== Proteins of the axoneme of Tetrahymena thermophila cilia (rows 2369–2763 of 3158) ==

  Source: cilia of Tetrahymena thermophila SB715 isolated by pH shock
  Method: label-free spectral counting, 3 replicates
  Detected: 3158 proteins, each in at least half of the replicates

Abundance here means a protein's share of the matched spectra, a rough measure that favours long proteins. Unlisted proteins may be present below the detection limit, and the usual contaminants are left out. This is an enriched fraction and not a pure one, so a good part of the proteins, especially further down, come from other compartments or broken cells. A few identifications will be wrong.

  HECT domain ubiquitin transferase (TTHERM_00239090)	53 ppm
  Late endosomal/lysosomal adaptor and MAPK and MTOR activator 5 negative regulation of cysteine-type endopeptidase activity involved in apoptotic process (TTHERM_00624300)	53 ppm
  Myb-like DNA-binding domain protein (TTHERM_00194470)	53 ppm
  Leucine Rich Repeat family protein (TTHERM_00853020)	48 ppm
  Uncharacterized protein (TTHERM_01093730)	48 ppm
  Uncharacterized protein (TTHERM_00384680)	48 ppm
  NADH dehydrogenase [ubiquinone] 1 alpha subcomplex subunit 12 mitochondrial respiratory chain complex I assembly (TTHERM_00194499)	48 ppm
  Sec1 family protein vesicle-mediated transport (TTHERM_01507110)	48 ppm
  Tyrosine phosphatase (TTHERM_01001470)	48 ppm
  Kinesin motor catalytic domain protein microtubule-based movement (TTHERM_00348290)	48 ppm
  Protein kinase (TTHERM_00143630)	48 ppm
  Uncharacterized protein (TTHERM_00424680)	48 ppm
  DnaJ domain protein (TTHERM_00535500)	48 ppm
  Uncharacterized protein (TTHERM_01114140)	48 ppm
  Probable UDP-N-acetylglucosamine--peptide N-acetylglucosaminyltransferase SPINDLY gibberellic acid mediated signaling pathway (TTHERM_01229030)	48 ppm
  Zinc carboxypeptidase family protein (TTHERM_00079010)	48 ppm
  CHY-type domain-containing protein (TTHERM_00310920)	48 ppm
  CAS/CSE protein, carboxy-terminal protein" intracellular protein transport (TTHERM_00276060)	48 ppm
  HHT2	48 ppm
  Leucine zipper transcription factor-like protein 1 (TTHERM_000459289)	48 ppm
  Synaptobrevin vesicle-mediated transport (TTHERM_00245190)	48 ppm
  Transmembrane protein, putative (TTHERM_01142810)	48 ppm
  USPfamily-2	48 ppm
  Uncharacterized protein (TTHERM_00194670)	48 ppm
  TOP3	48 ppm
  PAS domain S-box protein (TTHERM_00773450)	48 ppm
  Oxidoreductase, short chain dehydrogenase/reductase family protein (TTHERM_00107090)	48 ppm
  RPL37	48 ppm
  Heat shock factor-binding protein (TTHERM_00637530)	48 ppm
  Dynein light chain microtubule-based process (TTHERM_000463528)	48 ppm
  Uncharacterized protein (TTHERM_00713130)	48 ppm
  Uncharacterized protein (TTHERM_00713270)	48 ppm
  Vps23 core domain protein protein transport (TTHERM_00486330)	48 ppm
  RRP12	48 ppm
  WD domain, G-beta repeat protein (TTHERM_00133640)	48 ppm
  PX-SNX-like domain protein (TTHERM_00046340)	48 ppm
  Tyrosine/nicotianamine aminotransferase biosynthetic process (TTHERM_00683360)	48 ppm
  SIT4 phosphatase-associated protein regulation of phosphoprotein phosphatase activity (TTHERM_00190658)	48 ppm
  SUB1	48 ppm
  Amine-terminal domain guanylate-binding protein (TTHERM_01129710)	48 ppm
  Ubiquitin-like domain-containing protein (TTHERM_000047248)	48 ppm
  RRM53	48 ppm
  Alpha/beta hydrolase family protein (TTHERM_00326820)	48 ppm
  EPN3	48 ppm
  Uncharacterized protein (TTHERM_00571960)	48 ppm
  Cullin-4B protein ubiquitin-dependent protein catabolic process (TTHERM_00790540)	48 ppm
  GST24	48 ppm
  Uncharacterized protein (TTHERM_00497130)	48 ppm
  Inhibitor of apoptosis-promoting Bax1 protein (TTHERM_000160869)	48 ppm
  F-box/LRR protein (TTHERM_00522350)	48 ppm
  cAMP-dependent kinase catalytic subunit (TTHERM_01020820)	48 ppm
  Ubiquitin-conjugating enzyme (TTHERM_00659080)	48 ppm
  BBS5	48 ppm
  Amine-terminal acetyltransferase complex ARD1 subunit-like protein (TTHERM_00670400)	48 ppm
  Short chain dehydrogenase reductase family protein, putative (TTHERM_00537330)	48 ppm
  Acyl carrier protein, putative (TTHERM_00927010)	48 ppm
  Transmembrane protein (TTHERM_00305641)	48 ppm
  UPF0029 domain-containing protein (TTHERM_00292000)	48 ppm
  Tetratricopeptide repeat protein (TTHERM_00441900)	48 ppm
  AOS1	48 ppm
  KAP104	48 ppm
  Tetratricopeptide repeat protein (TTHERM_00997630)	48 ppm
  Aminotransferase class-III protein (TTHERM_00787240)	48 ppm
  Poly(A)-specific ribonuclease (EC 3.1.13.4) (TTHERM_00455310)	48 ppm
  Kelch motif protein (TTHERM_00529580)	48 ppm
  2-deoxy-D-ribose 5-phosphate aldolase (EC 4.1.2.4) (Phosphodeoxyriboaldolase) deoxyribonucleotide catabolic process (TTHERM_00191620)	48 ppm
  Cyclic nucleotide-binding domain protein (TTHERM_00630050)	48 ppm
  EF hand protein (TTHERM_01016000)	48 ppm
  FHA domain protein (TTHERM_00193330)	48 ppm
  EF-hand domain-containing protein (TTHERM_00389970)	48 ppm
  Histidine acid phosphatase family protein (TTHERM_00056060)	48 ppm
  C2 domain protein, putative (TTHERM_00444490)	48 ppm
  IBR domain protein (TTHERM_00442610)	48 ppm
  Uncharacterized protein (TTHERM_00548020)	48 ppm
  NLI interacting factor-like phosphatase (TTHERM_00351169)	48 ppm
  MFS transporter (TTHERM_00191630)	48 ppm
  Uncharacterized protein (TTHERM_01079090)	48 ppm
  Regulator of Vps4 activity in the MVB pathway protein (TTHERM_00460540)	48 ppm
  COG2	48 ppm
  Cytochrome b5-like heme/steroid-binding domain protein (TTHERM_01092470)	48 ppm
  ABC transporter family protein (TTHERM_00558230)	48 ppm
  WD domain, G-beta repeat protein (TTHERM_00227170)	48 ppm
  ZEF1	48 ppm
  EF-hand domain-containing protein (TTHERM_00128950)	48 ppm
  Oxoglutarate/malate translocator protein, putative (TTHERM_00127269)	48 ppm
  Small nuclear ribonucleoprotein Sm D2 (Sm-D2) (snRNP core protein D2) mRNA processing (TTHERM_01403810)	48 ppm
  IQ calmodulin-binding motif protein (TTHERM_00670550)	48 ppm
  Kinase domain protein (TTHERM_00486730)	48 ppm
  EF-hand pair protein (TTHERM_00194410)	48 ppm
  Uncharacterized protein (TTHERM_00312160)	48 ppm
  von willebrand factor type A domain protein (TTHERM_01481590)	43 ppm
  ARP8	43 ppm, found in 2 of 3
  Tetratricopeptide repeat protein (TTHERM_00923050)	43 ppm
  Kinase domain protein (TTHERM_00421090)	43 ppm
  M20/M25/M40 family peptidase (TTHERM_00340040)	43 ppm
  Luc7 amine-terminal protein mRNA splice site selection (TTHERM_00557840)	43 ppm
  EF hand protein, putative (TTHERM_01109949)	43 ppm
  WD domain, G-beta repeat protein (TTHERM_00780980)	43 ppm
  Transmembrane protein, putative (TTHERM_00599780)	43 ppm
  SAM-dependent RNA methyltransferase, putative" methylation (TTHERM_000522689)	43 ppm
  Linear amide C-N hydrolase, choloylglycine hydrolase family protein" fatty acid metabolic process (TTHERM_00389900)	43 ppm
  Serine/Threonine kinase domain protein (TTHERM_00353490)	43 ppm
  Uncharacterized protein (TTHERM_00616060)	43 ppm, found in 2 of 3
  SRP40, carboxy-terminal domain protein (TTHERM_01123970)	42 ppm
  Uncharacterized protein (TTHERM_00420130)	42 ppm
  CS domain protein (TTHERM_00770700)	42 ppm
  Ribosome biogenesis GTPase Lsg1, putative (TTHERM_00440460)	42 ppm
  ADRM1	42 ppm
  Cyclic nucleotide-binding domain protein (TTHERM_00522840)	42 ppm
  Hook-like protein cytoskeleton-dependent intracellular transport (TTHERM_00191639)	42 ppm
  TRM1	42 ppm
  CobQ/CobB/MinD/ParA nucleotide-binding domain protein iron-sulfur cluster assembly (TTHERM_00538790)	42 ppm
  GRL2	42 ppm
  Ribosomal protein L51/S25/CI-B8 domain protein mitochondrial translation (TTHERM_00016270)	42 ppm
  Amine-terminus containing YjeF-related protein (TTHERM_00149620)	42 ppm
  EF-hand domain-containing protein (TTHERM_00585430)	42 ppm
  NUP93	42 ppm
  Serine/Threonine kinase domain protein (TTHERM_00641110)	42 ppm
  Transmembrane protein, putative (TTHERM_00024250)	42 ppm
  Citrate synthase tricarboxylic acid cycle (TTHERM_00655610)	42 ppm
  Saccharopine dehydrogenase (TTHERM_000218829)	42 ppm
  PSMD14-2	42 ppm
  WD domain, G-beta repeat protein (TTHERM_00680620)	42 ppm
  Uncharacterized protein (TTHERM_00922980)	42 ppm
  Uncharacterized protein (TTHERM_00390070)	42 ppm
  Transmembrane protein, putative (TTHERM_00600090)	42 ppm
  Dihydrothymine dehydrogenase (EC 1.3.1.2) (Dihydrouracil dehydrogenase) beta-alanine biosynthetic process (TTHERM_01250100)	42 ppm
  VTA1-like protein late endosome to vacuole transport via multivesicular body sorting pathway (TTHERM_00827130)	42 ppm
  p28 protein (TTHERM_00418100)	42 ppm
  Leucine carboxyl methyltransferase 1 (EC 2.1.1.233) methylation (TTHERM_000312878)	42 ppm
  VHS domain-containing protein (TTHERM_00971790)	42 ppm
  START-2 domain protein (TTHERM_00066990)	42 ppm
  Dynamin central region family protein (TTHERM_00160990)	42 ppm
  RWD domain protein (TTHERM_00155320)	42 ppm
  Cystatin domain protein (TTHERM_00445900)	42 ppm
  AP2S1	42 ppm
  Uncharacterized protein (TTHERM_00530020)	42 ppm
  Thioredoxin domain protein (TTHERM_00558600)	42 ppm
  Methyltransferase domain protein methylation (TTHERM_00059150)	42 ppm
  ARMC9-2	42 ppm
  Leishmanolysin family protein cell adhesion (TTHERM_00942690)	42 ppm
  Calmodulin-domain kinase (TTHERM_01052880)	42 ppm
  Cyclic nucleotide-binding domain protein (TTHERM_000764090)	42 ppm
  Mg2+-specific channel-like exchanger, putative" transmembrane transport (TTHERM_00145400)	42 ppm
  DnaK protein (TTHERM_00470990)	42 ppm
  Uncharacterized protein (TTHERM_00578880)	42 ppm
  Zinc finger MYND domain protein (TTHERM_001008629)	42 ppm
  B-box zinc finger protein (TTHERM_00112790)	42 ppm
  FAM184 domain-containing protein (TTHERM_01321540)	42 ppm
  C2 domain protein (TTHERM_00837840)	42 ppm
  CDK4	42 ppm
  Glycoside hydrolase family 31 protein carbohydrate metabolic process (TTHERM_00295500)	42 ppm
  RRP412	42 ppm
  EF-hand pair protein (TTHERM_00486220)	42 ppm
  Dynein light chain microtubule-based process (TTHERM_000756449)	42 ppm
  Uncharacterized protein (TTHERM_00035190)	42 ppm
  Beta-lactamase (TTHERM_00149680)	42 ppm
  Ribosomal protein L28 (TTHERM_00140980)	42 ppm
  MIR domain protein (TTHERM_00532470)	42 ppm
  Inositol-1,3,4-trisphosphate 5/6-kinase (EC 2.7.1.159)" inositol trisphosphate metabolic process (TTHERM_00530360)	42 ppm
  DRH8	42 ppm
  Uncharacterized protein (TTHERM_00196280)	42 ppm
  Trafficking protein particle complex subunit Golgi vesicle transport (TTHERM_01435690)	42 ppm
  Uncharacterized protein (TTHERM_00052000)	42 ppm
  TPA6	42 ppm
  Serine/Threonine kinase domain protein (TTHERM_00077720)	42 ppm
  Jacalin-type lectin domain-containing protein (TTHERM_00463470)	42 ppm
  PH domain protein (TTHERM_00254560)	42 ppm
  CPH4	42 ppm
  Papain family cysteine protease (TTHERM_00760310)	42 ppm
  Calcium-transporting ATPase (EC 7.2.2.10) (TTHERM_00387080)	42 ppm
  Kinase domain protein (TTHERM_00006010)	42 ppm
  UbiE/COQ5 family methyltransferase methylation (TTHERM_00732720)	42 ppm
  Cation channel family protein cyclic nucleotide biosynthetic process (TTHERM_00279900)	42 ppm
  DNA-(apurinic or apyrimidinic site) endonuclease (EC 3.1.-.-) DNA repair (TTHERM_001080610)	42 ppm
  Uncharacterized protein (TTHERM_00473280)	42 ppm
  Cyclic nucleotide-binding domain protein (TTHERM_00522060)	42 ppm
  Threonine ammonia-lyase (EC 4.3.1.19) isoleucine biosynthetic process (TTHERM_00923020)	42 ppm
  TOR1�	42 ppm
  Modifier of rudimentary (Mod(R)) protein protein transport (TTHERM_01124020)	42 ppm
  USPfamily-18	42 ppm
  DDI1	42 ppm
  Uncharacterized protein (TTHERM_00069310)	42 ppm
  SFR10	42 ppm
  Transmembrane protein, putative (TTHERM_00590150)	42 ppm
  Inositol monophosphatase family protein inositol phosphate dephosphorylation (TTHERM_000318619)	37 ppm
  SNF7 family protein vacuolar transport (TTHERM_00194250)	37 ppm
  Conserved oligomeric Golgi complex subunit 5 intra-Golgi vesicle-mediated transport (TTHERM_00137660)	37 ppm
  EF hand protein (TTHERM_00348440)	37 ppm
  Lactonase, 7-bladed beta-propeller (TTHERM_00290830)	37 ppm
  Bystin (TTHERM_00218480)	37 ppm
  Protein transporter SEC13 COPII-coated vesicle budding (TTHERM_00194320)	37 ppm
  Aminotransferase class V domain-containing protein (TTHERM_00088140)	37 ppm
  p1/s1 nuclease DNA catabolic process (TTHERM_00088110)	37 ppm, found in 2 of 3
  NAD-dependent epimerase/dehydratase (TTHERM_00592830)	37 ppm
  C2 domain protein (TTHERM_00450980)	37 ppm
  Helicase carboxy-terminal domain protein, putative" protein import (TTHERM_00264680)	37 ppm
  KRI1 family carboxy-terminal protein (TTHERM_00190640)	37 ppm
  Pseudouridine synthase and archaeosine transglycosylase domain protein (TTHERM_00052430)	37 ppm
  Queuosine salvage protein (TTHERM_00527320)	37 ppm
  WD40 domain protein (TTHERM_00426100)	37 ppm
  RIO1	37 ppm
  Cytosolic regulator of adenylyl cyclase, putative" TOR signaling (TTHERM_00266649)	37 ppm
  CNBL1	37 ppm
  Uncharacterized protein (TTHERM_00780650)	37 ppm
  MIR domain protein (TTHERM_00051860)	37 ppm
  FKB1	37 ppm
  Transmembrane protein, putative (TTHERM_00753570)	37 ppm
  AMP-dependent synthetase/ligase (TTHERM_00994060)	37 ppm
  NRK22	37 ppm
  KHD1	37 ppm
  Uncharacterized protein (TTHERM_00041600)	37 ppm
  Phosphoadenosine phosphosulfate reductase family protein (TTHERM_01207600)	37 ppm
  Uncharacterized protein (TTHERM_00703790)	37 ppm
  Merozoite surface protein, putative (TTHERM_00647250)	37 ppm
  CDP-alcohol phosphatidyltransferase family protein (TTHERM_00656030)	37 ppm
  Sphingomyelin phosphodiesterase (EC 3.1.4.12) (TTHERM_00088090)	37 ppm
  C2 domain protein (TTHERM_00112530)	37 ppm
  Uncharacterized protein (TTHERM_00371040)	37 ppm
  GST38	37 ppm
  Uncharacterized protein (TTHERM_00582070)	37 ppm
  RAB61	37 ppm
  USPfamily-4	37 ppm
  FBA domain-containing protein (TTHERM_00997650)	37 ppm
  PFDN4/6	37 ppm
  GTP1	37 ppm
  Chromosome condensation regulator RCC1 repeat protein (TTHERM_00531860)	37 ppm
  Kinase domain protein (TTHERM_00194160)	37 ppm
  Dynein axonemal assembly factor 5 TPR repeats domain-containing protein (TTHERM_00317480)	37 ppm
  Serine/Threonine kinase domain protein (TTHERM_00547920)	37 ppm
  Vacuolar protein sorting-associated protein intracellular protein transport (TTHERM_00530800)	37 ppm
  Cold-shock DNA-binding domain protein (TTHERM_00340170)	37 ppm
  CS domain protein (TTHERM_00046970)	37 ppm
  Uncharacterized protein (TTHERM_00655920)	37 ppm
  jacalin-8	37 ppm
  Kinase domain protein (TTHERM_00221010)	37 ppm
  MRNC40	37 ppm
  WD40 domain protein (TTHERM_00047600)	37 ppm
  RAP domain protein (TTHERM_00293300)	37 ppm
  Aldo/keto reductase family oxidoreductase potassium ion transport (TTHERM_01080330)	37 ppm
  2,3-bisphosphoglycerate-in-dependent phosphoglycerate mutase, putative (TTHERM_00384710)	37 ppm
  Uncharacterized protein (TTHERM_00522250)	37 ppm
  Cytochrome C class I protein (TTHERM_00509030)	37 ppm
  Glycoside hydrolase family 16 protein carbohydrate metabolic process (TTHERM_00329950)	37 ppm
  Outer membrane protein (TTHERM_01099180)	37 ppm
  RING zinc finger protein, putative (TTHERM_00763030)	37 ppm
  Protein transporter Sec61 alpha subunit protein transport (TTHERM_00035580)	37 ppm
  E3 ubiquitin-protein ligase listerin (EC 2.3.2.27) (RING-type E3 ubiquitin transferase listerin) rescue of stalled ribosome (TTHERM_00218470)	37 ppm
  Uncharacterized protein (TTHERM_00053830)	37 ppm
  CMT2	37 ppm
  KHD2	37 ppm
  Transmembrane protein, putative (TTHERM_00657480)	37 ppm
  RRM5	37 ppm
  Uncharacterized protein (TTHERM_01298540)	37 ppm
  NTP11	37 ppm
  Sas10 carboxy-terminal domain protein (TTHERM_00590320)	37 ppm
  Uncharacterized protein (TTHERM_01307970)	37 ppm
  PUF3	37 ppm
  Kinesin motor catalytic domain protein microtubule-based movement (TTHERM_00128850)	37 ppm
  PSP family protein (TTHERM_00013790)	37 ppm
  EF-hand domain-containing protein (TTHERM_00569460)	37 ppm
  C2H2-type zinc-finger protein (TTHERM_00239260)	37 ppm
  Transmembrane protein (TTHERM_00782140)	37 ppm
  MRNO52	37 ppm
  ARCN1	37 ppm
  Ubiquitin specific protease 39 and snRNP assembly factor protein deubiquitination (TTHERM_00471279)	37 ppm
  U3 small nucleolar RNA-associated protein "maturation of SSU-rRNA from tricistronic rRNA transcript (SSU-rRNA, 5.8S rRNA, LSU-rRNA) (TTHERM_00418660)	37 ppm
  Transmembrane protein, putative (TTHERM_00418090)	37 ppm
  UBX domain protein (TTHERM_00692970)	37 ppm
  Serine/Threonine kinase domain protein (TTHERM_00128730)	37 ppm
  Poly(ADP-ribose) glycohydrolase (EC 3.2.1.143) carbohydrate metabolic process (TTHERM_00616310)	37 ppm
  Transmembrane protein (TTHERM_00941550)	37 ppm
  AMP-binding enzyme family protein (TTHERM_01250050)	37 ppm
  Uncharacterized protein (TTHERM_00673440)	37 ppm
  Vacuolar protein sorting-associated protein 11 homolog intracellular protein transport (TTHERM_01205260)	37 ppm
  GTP2	37 ppm
  Uncharacterized protein (TTHERM_00105580)	37 ppm
  Tetratricopeptide repeat protein (TTHERM_00732850)	37 ppm
  RPAP3 monad-binding domain protein, putative (TTHERM_00283980)	37 ppm
  HMB1	37 ppm
  RAB6A	37 ppm
  Inosine-uridine preferring nucleoside hydrolase metabolic process (TTHERM_00666430)	37 ppm
  CTH3	37 ppm
  CAMKK1/2	37 ppm
  Sec23/Sec24 trunk domain protein endoplasmic reticulum to Golgi vesicle-mediated transport (TTHERM_00494180)	37 ppm
  C2 domain protein (TTHERM_00047710)	37 ppm
  LC3B	37 ppm
  Importin subunit beta-1/Transportin-1-like TPR repeats domain-containing protein (TTHERM_00312280)	37 ppm
  Uncharacterized protein (TTHERM_01193620)	37 ppm
  NRK24	37 ppm
  Transmembrane protein, putative (TTHERM_00456759)	37 ppm
  Uncharacterized protein (TTHERM_00476610)	37 ppm
  Uncharacterized protein (TTHERM_00500850)	37 ppm
  Lon protease homolog (EC 3.4.21.-) protein catabolic process (TTHERM_00649120)	37 ppm
  Chromosome condensation regulator RCC1 repeat protein (TTHERM_00011840)	37 ppm
  Transforming growth factor-beta receptor-associated protein, putative" vesicle-mediated transport (TTHERM_01141590)	37 ppm
  SEP domain protein (TTHERM_00945220)	37 ppm
  THC1	37 ppm
  Uncharacterized protein (TTHERM_00471370)	37 ppm
  Ubiquitin-activating enzyme E1, putative" protein ubiquitination (TTHERM_00125358)	32 ppm
  Prenyltransferase and squalene oxidase repeat protein (TTHERM_00770790)	32 ppm
  Transmembrane protein, putative (TTHERM_00992800)	32 ppm, found in 2 of 3
  GST50	32 ppm
  CRAL TRIO domain protein (TTHERM_00502670)	32 ppm
  Meiotic cell cortex carboxy-terminal pleckstrin-like protein (TTHERM_00616390)	32 ppm
  ATP synthase alpha subunit, nucleotide-binding domain protein (TTHERM_00865420)	32 ppm
  Uncharacterized protein (TTHERM_00389750)	32 ppm
  Transcription factor 25 (TTHERM_00037330)	32 ppm
  PRKA1	32 ppm
  Phage head-tail family protein, putative (TTHERM_00455480)	32 ppm
  Uncharacterized protein (TTHERM_00682930)	32 ppm
  START domain protein (TTHERM_00624850)	32 ppm
  Uncharacterized protein (TTHERM_00711800)	32 ppm
  Transmembrane protein, putative (TTHERM_00395880)	32 ppm
  Ferlin 2 (TTHERM_00886960)	32 ppm
  Uncharacterized protein (TTHERM_00723310)	32 ppm
  RAB39	32 ppm
  Citrate synthase (TTHERM_00383610)	32 ppm, found in 2 of 3
  Uncharacterized protein (TTHERM_00675670)	32 ppm, found in 2 of 3
  Uncharacterized protein (TTHERM_00035660)	32 ppm, found in 2 of 3
  Uncharacterized protein (TTHERM_000189309)	32 ppm, found in 2 of 3
  Peptidase family S49 protein (TTHERM_00289050)	32 ppm
  Ubiquitin carboxyl-terminal hydrolase (EC 3.4.19.12) ubiquitin-dependent protein catabolic process (TTHERM_00823800)	32 ppm
  EF hand protein (TTHERM_00421210)	32 ppm
  Sucrose-6F-phosphate phosphohydrolase (TTHERM_00678120)	32 ppm
  Uncharacterized protein (TTHERM_000052539)	32 ppm
  VHS domain-containing protein intracellular protein transport (TTHERM_00849450)	32 ppm
  Serine/Threonine kinase domain protein (TTHERM_000343609)	32 ppm
  Zinc-binding dehydrogenase family oxidoreductase (TTHERM_00016280)	32 ppm
  Amidinotransferase (TTHERM_00486780)	32 ppm
  AFG1 family ATPase (TTHERM_00537470)	32 ppm
  Oxysterol-binding protein (TTHERM_01085530)	32 ppm
  NOT2	32 ppm
  Serine/Threonine kinase domain protein (TTHERM_00461790)	32 ppm
  PRP9	32 ppm
  EF-hand pair protein (TTHERM_01035650)	32 ppm
  Peptidase family C78 protein (TTHERM_00666470)	32 ppm
  Parathion hydrolase-related protein (Phosphotriesterase-related protein) catabolic process (TTHERM_00047340)	32 ppm
  Tetratricopeptide repeat protein (TTHERM_00370650)	32 ppm
  ZZ-type zinc finger protein (TTHERM_00494070)	32 ppm
  Uncharacterized protein (TTHERM_00086730)	32 ppm
  Scp-like extracellular protein (TTHERM_00653760)	32 ppm
  PCI-domain protein (TTHERM_00641120)	32 ppm
  Pyridoxal-dependent decarboxylase domain protein cellular amino acid metabolic process (TTHERM_00929550)	32 ppm
  Cell surface immobilization antigen (TTHERM_00249650)	32 ppm
  Amidohydrolase (TTHERM_00475260)	32 ppm
  Cyclic nucleotide-binding domain protein (TTHERM_000142399)	32 ppm
  Transmembrane protein, putative (TTHERM_00586720)	32 ppm
  BTB/POZ domain protein (TTHERM_01513250)	32 ppm
  Calcium-transporting ATPase (EC 7.2.2.10) (TTHERM_000535709)	32 ppm
  GST54	32 ppm
  Phospholipid scramblase (TTHERM_00399260)	32 ppm
  Transmembrane protein (TTHERM_00600370)	32 ppm
  LSDAT_prok domain-containing protein (TTHERM_000655759)	32 ppm
  Kinase domain protein (TTHERM_00599820)	32 ppm
  Putative rRNA methyltransferase (EC 2.1.1.-) (2'-O-ribose RNA methyltransferase SPB1 homolog) enzyme-directed rRNA 2'-O-methylation (TTHERM_00954300)	32 ppm
  RAP domain protein (TTHERM_01109790)	32 ppm
  Transmembrane protein, putative (TTHERM_000294829)	32 ppm
  BBC20	32 ppm
  Transmembrane protein, putative (TTHERM_00310560)	32 ppm
  NRK39	32 ppm
  NUC153 domain-containing protein rRNA processing (TTHERM_00049120)	32 ppm
  NAD(P)(+)--arginine ADP-ribosyltransferase (EC 2.4.2.31) (Mono(ADP-ribosyl)transferase) protein ADP-ribosylation (TTHERM_00531850)	32 ppm
  Uncharacterized protein (TTHERM_00170520)	32 ppm
  Importin-beta amine-terminal domain protein (TTHERM_00052140)	32 ppm
  Universal stress family protein (TTHERM_00657540)	32 ppm
  Tetratricopeptide repeat protein (TTHERM_00263150)	32 ppm
  Uncharacterized protein (TTHERM_00127150)	32 ppm
  Uncharacterized protein (TTHERM_00616420)	32 ppm
  Protein phosphatase 2c (TTHERM_00537429)	32 ppm
  Clathrin light chain intracellular protein transport (TTHERM_00293370)	32 ppm
  SOR1	32 ppm
  Protein kinase (TTHERM_00852690)	32 ppm
  SPT6	32 ppm
  VIR_N domain-containing protein mRNA processing (TTHERM_00046740)	32 ppm
  Chaperone DnaJ (TTHERM_00554360)	32 ppm
  Uncharacterized protein (TTHERM_000920829)	32 ppm
  Tetratricopeptide repeat protein (TTHERM_01044370)	32 ppm
  Phosphoribosylaminoimidazole synthetase protein (TTHERM_00548120)	32 ppm
  UBC9	32 ppm
  C3H1-type domain-containing protein (TTHERM_00348140)	32 ppm
  RAB4B	32 ppm
  START domain protein (TTHERM_00644650)	32 ppm
  DNPH1	32 ppm
  Uncharacterized protein (TTHERM_00317470)	32 ppm
  Diacylglycerol kinase (TTHERM_00459289)	32 ppm
  Dihydroorotate dehydrogenase (TTHERM_00695570)	32 ppm
  Kinase domain protein (TTHERM_000295088)	32 ppm
  Cell surface immobilization antigen (TTHERM_01251190)	32 ppm
  Kinesin-like protein microtubule-based movement (TTHERM_00648540)	32 ppm
  Hyaluronan/mRNA-binding family protein (TTHERM_01339580)	32 ppm
  Alternative oxidase (TTHERM_00695590)	32 ppm
  Uncharacterized protein (TTHERM_00492510)	32 ppm
  Serine/Threonine kinase domain protein (TTHERM_00035550)	32 ppm
  TRM112	32 ppm